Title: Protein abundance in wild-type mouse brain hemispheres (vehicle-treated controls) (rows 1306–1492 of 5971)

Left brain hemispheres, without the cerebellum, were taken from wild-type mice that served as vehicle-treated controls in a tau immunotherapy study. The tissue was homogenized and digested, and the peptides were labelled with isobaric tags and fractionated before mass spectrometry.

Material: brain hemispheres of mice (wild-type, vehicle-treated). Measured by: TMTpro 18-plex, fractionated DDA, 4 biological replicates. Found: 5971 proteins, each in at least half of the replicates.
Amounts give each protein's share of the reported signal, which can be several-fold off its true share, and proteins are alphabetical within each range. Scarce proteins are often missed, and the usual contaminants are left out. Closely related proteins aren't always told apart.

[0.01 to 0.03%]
  Abcf1 [Q6P542]
  Acaa1a/Acaa1b [Q921H8]
  Acat2 [Q8CAY6]
  Acbd3 [Q8BMP6]
  Acot11 [Q8VHQ9]
  Acsf2 [Q8VCW8]
  Acsl3 [Q9CZW4]
  Acss1 [Q99NB1]
  Agrn [M0QWP1]
  Aimp1 [P31230]
  Akt3 [Q9WUA6]
  Aldh3a2 [P47740]
  Appl1 [Q8K3H0]
  Arfgef1 [G3X9K3]
  Arhgap32 [Q811P8]
  Arhgef12 [F8VQN6]
  Aspa [Q8R3P0]
  Atcay [Q8BHE3]
  Atl2 [Q6PA06]
  Bcap31 [Q61335]
  Bcr [Q6PAJ1]
  Braf [P28028]
  Bsg [P18572]
  C2cd2l [Q80X80]
  Cacna2d3 [Q9Z1L5]
  Camk2g [A0A2I3BQP6]
  Capn5 [O08688]
  Caprin1 [Q60865]
  Cars1 [Q9ER72]
  Cfl2 [P45591]
  Chd4 [Q6PDQ2]
  Clstn1 [Q9EPL2]
  Cope [O89079]
  Coro7 [Q9D2V7]
  Cpm [Q80V42]
  Crat [P47934]
  Crip2 [Q9DCT8]
  Crocc [Q8CJ40]
  Csnk2a2 [O54833]
  Cstb [Q62426]
  Cygb [Q9CX80]
  Cyth3 [O08967]
  D430041D05Rik [F6ZGR6]
  Daam2 [Q80U19]
  Dbnl [Q62418]
  Dbt [P53395]
  Dctn6 [Q9WUB4]
  Dgki [D3YWQ0]
  Dhx15 [O35286]
  Dlgap4 [B1AZP2]
  Dock3 [Q8CIQ7]
  Eftud2 [O08810]
  Eif3c [Q8R1B4]
  Eif3d [O70194]
  Eif4g1 [Q6NZJ6]
  Elp1 [Q7TT37]
  Enpp6 [Q8BGN3]
  Epn1 [Q80VP1]
  Epn2 [Q8CHU3]
  Eps15 [P42567]
  Erc1 [Q99MI1]
  Erp29 [P57759]
  Erp44 [Q9D1Q6]
  Farp1 [F8VPU2]
  Fnbp1 [Q80TY0]
  Fsd1 [Q7TPM6]
  Gldc [Q91W43]
  Gnas [Q6R0H7]
  Gnb2 [P62880]
  Golga3 [P55937]
  Gpd1l [Q3ULJ0]
  Gsk3a [Q2NL51]
  Gtpbp1 [O08582]
  Hadh [Q61425]
  Hap1 [O35668]
  Hars1 [Q61035]
  Hcfc1 [Q61191]
  Hpcal4 [Q8BGZ1]
  Hprt1 [P00493]
  Hsd17b4 [P51660]
  Ilf2 [Q9CXY6]
  Iqsec1 [E9PUA3]
  Itgav [P43406]
  Itsn2 [Q9Z0R6]
  Kif3b [Q61771]
  Kpna1 [Q60960]
  Lactb [Q9EP89]
  Llgl1 [Q80Y17]
  Ly6h [Q9WUC3]
  Lztfl1 [Q9JHQ5]
  Magi1 [Q6RHR9]
  Maoa [Q64133]
  Mars1 [Q68FL6]
  Mfn2 [Q80U63]
  Mif [P34884]
  Mmut [P16332]
  Mrrf [Q9D6S7]
  Msi2 [Q920Q6]
  Mtss1 [Q8R1S4]
  Mtx2 [O88441]
  Myo1b [P46735]
  Naxe [Q8K4Z3]
  Ndufc2 [Q9CQ54]
  Ndufs4 [Q9CXZ1]
  Ndufs5 [Q99LY9]
  Nedd4l [Q8CFI0]
  Nenf [Q9CQ45]
  Ngef [Q8CHT1]
  Nhlrc2 [Q8BZW8]
  Nmral1 [Q8K2T1]
  Oat [P29758]
  Oplah [Q8K010]
  Oscp1 [Q8BHW2]
  Pcsk1n [Q9QXV0]
  Pdcd5 [P56812]
  Pdcd6 [P12815]
  Pdk2 [Q9JK42]
  Pfn1 [P62962]
  Pgrmc1 [O55022]
  Phldb2 [Q8K1N2]
  Plcg1 [Q62077]
  Plpbp [Q9Z2Y8]
  Ppp1r21 [Q3TDD9]
  Ppp2ca [P63330]
  Ppp2r5d [Q91V89]
  Prkca [Q4VA93]
  Prnp [P04925]
  Psmb3 [Q9R1P1]
  Psmd6 [Q99JI4]
  Psme1 [P97371]
  Pspc1 [Q8R326]
  Ptk2 [P34152]
  Rab18 [P35293]
  Rab5c [P35278]
  Rad23b [P54728]
  Rasa3 [Q60790]
  Reep5 [Q60870]
  Rock1 [P70335]
  Rpl21 [O09167]
  Rpn2 [Q9DBG6]
  Rps11 [P62281]
  Rragc [Q99K70]
  RTRAF [Q9CQE8]
  Scamp1 [Q8K021]
  Scg2 [Q03517]
  Scn1a [A2APX8]
  Setd7 [Q8VHL1]
  Sf3a1 [Q8K4Z5]
  Sf3b1 [Q99NB9]
  Sf3b3 [Q921M3]
  Sh3gl1 [Q62419]
  Slc1a4 [O35874]
  Slc25a1 [Q8JZU2]
  Slc25a23 [Q6GQS1]
  Slc32a1 [O35633]
  Smap1 [Q91VZ6]
  Snph [Q80U23]
  Snx27 [Q3UHD6]
  Sorbs1 [Q62417]
  St13 [Q99L47]
  Stx12 [Q9ER00]
  Syt12 [Q920N7]
  Tanc2 [A2A690]
  Taok1 [Q5F2E8]
  Tars1 [Q9D0R2]
  Tbc1d10b [Q8BHL3]
  Tbc1d24 [Q3UUG6]
  Tecpr1 [Q80VP0]
  Tecr [Q9CY27]
  Tfrc [Q62351]
  Tjp2 [Q9Z0U1]
  Tmem65 [Q4VAE3]
  Tnc [Q80YX1]
  Tnik [P83510]
  Tprg1l [Q9DBS2]
  Trap1 [Q9CQN1]
  Trappc8 [A0A286YCX6]
  Tsg101 [Q61187]
  Tsn [Q62348]
  Ttyh1 [Q9D3A9]
  Twf2 [Q9Z0P5]
  Ufl1 [Q8CCJ3]
  Vps53 [Q8CCB4]
  Wnk1 [P83741]
  Yars2 [Q8BYL4]
  Ylpm1 [Q9R0I7]
  Zfr [O88532]